Dmel\CG11835, Transcription factor BTF3, Drosophila melanogaster

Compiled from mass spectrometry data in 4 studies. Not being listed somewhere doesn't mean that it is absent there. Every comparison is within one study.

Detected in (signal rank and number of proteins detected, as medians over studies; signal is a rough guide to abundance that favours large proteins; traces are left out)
* flight muscle — rank 260 of 2200 (1 study)
* head — rank 2300 of 5300 (1 study)

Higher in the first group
* dissected guts of adult female Drosophila melanogaster; P. entomophila infection (16 h) vs uninfected: 3.1× (n=5)
* indirect flight muscles of adult Drosophila melanogaster; salm knockdown vs wild type: 2.2× (n=2)